FOXL2-associated chromatin proteins in mouse embryonic ovaries at E14.5 (ChIP-SICAP against a no-antibody control)

FOXL2 is a forkhead transcription factor made in the supporting (granulosa) cells of the ovary, and it is needed for female fertility. Chromatin from pooled, snap-frozen E14.5 mouse ovaries was cross-linked and immunoprecipitated with a FOXL2 antibody. The DNA was then end-labelled with biotin and captured on streptavidin, so that the proteins sitting on the same chromatin fragments as FOXL2 could be identified by mass spectrometry. A mock pull-down run without antibody gives the background that binds the beads regardless.

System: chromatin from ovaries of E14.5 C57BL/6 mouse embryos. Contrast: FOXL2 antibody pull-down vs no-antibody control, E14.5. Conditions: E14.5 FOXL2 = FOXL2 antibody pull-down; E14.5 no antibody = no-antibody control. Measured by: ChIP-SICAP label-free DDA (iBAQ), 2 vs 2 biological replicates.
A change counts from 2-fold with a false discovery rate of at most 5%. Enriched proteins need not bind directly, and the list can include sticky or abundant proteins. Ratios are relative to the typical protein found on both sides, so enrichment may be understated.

Of 84 proteins compared, 33 were enriched.

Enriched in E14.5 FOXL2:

| symbol | protein | fold change | same direction in | q |
| --- | --- | --- | --- | --- |
| Hnrnpa2b1 | Heterogeneous nuclear ribonucleoproteins A2/B1 | 11-fold | 2/2 | 0.03 |
| Tardbp | TAR DNA-binding protein 43 | 9.7-fold | 2/2 | 0.03 |
| Srsf2 | Serine/arginine-rich splicing factor 2 | 6.9-fold | 2/2 | 0.03 |
| Sfpq | Splicing factor, proline- and glutamine-rich | 6.1-fold | 2/2 | 0.03 |
| Hnrnpl | Heterogeneous nuclear ribonucleoprotein L | 5.6-fold | 2/2 | 0.03 |
| Ncl | Nucleolin | 5.5-fold | 2/2 | 0.03 |
| Hnrnpa3 | Heterogeneous nuclear ribonucleoprotein A3 | 5.1-fold | 2/2 | 0.03 |
| Fus | RNA-binding protein FUS | 4.3-fold | 2/2 | 0.03 |
| H1-1 | Histone H1.1 | 3.1-fold | 2/2 | 0.03 |
| Ewsr1 | RNA-binding protein EWS | 2.8-fold | 2/2 | 0.03 |

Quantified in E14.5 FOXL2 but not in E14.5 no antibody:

| gene | protein name | replicates detected |
| --- | --- | --- |
| Sub1 | Activated RNA polymerase II transcriptional coactivator p15 | 2/2 |
| Hmga2 | High mobility group protein HMGI-C | 2/2 |
| Cbx5 | Chromobox protein homolog 5 | 2/2 |
| Khdrbs1/Khdrbs2/Khdrbs3 | KH domain-containing, RNA-binding, signal transduction-associated protein 1 | 2/2 |
| Cbx3 | Chromobox protein homolog 3 | 2/2 |
| Arglu1 | Arginine and glutamate-rich protein 1 | 2/2 |
| Rbbp4 | Histone-binding protein RBBP4 | 2/2 |
| Ptma | Prothymosin alpha | 2/2 |
| Trim28 | Transcription intermediary factor 1-beta | 2/2 |
| Cbx1 | Chromobox protein homolog 1 | 2/2 |
| Foxl2 | Forkhead box protein L2 | 2/2 |
| Sap18 | Histone deacetylase complex subunit SAP18 | 2/2 |
| Top1 | DNA topoisomerase 1 | 2/2 |
| Dek | Protein DEK | 2/2 |
| Ddx5 | Probable ATP-dependent RNA helicase DDX5 | 2/2 |
| Rpl28 | Large ribosomal subunit protein eL28 | 2/2 |
| Nop56 | Nucleolar protein 56 | 2/2 |
| Dkc1 | H/ACA ribonucleoprotein complex subunit DKC1 | 2/2 |
| Snrpd2 | Small nuclear ribonucleoprotein Sm D2 | 2/2 |
| Rpl4 | Large ribosomal subunit protein uL4 | 2/2 |
| Rpl6 | Large ribosomal subunit protein eL6 | 2/2 |
| Fbl | rRNA 2'-O-methyltransferase fibrillarin | 2/2 |
| Srsf7 | Serine/arginine-rich splicing factor 7 | 2/2 |

FOXL2 itself was detected only when the antibody was used. Alongside it are the heterochromatin proteins CBX1, CBX3 and CBX5, the corepressor TRIM28 (a known FOXL2 partner), RBBP4 and SAP18, and many abundant RNA-binding and splicing proteins such as HNRNPA2B1, TDP-43, SRSF2, SFPQ and FUS. Whole gonads were used, so some of these partners may come from FOXL2-expressing cells other than granulosa precursors.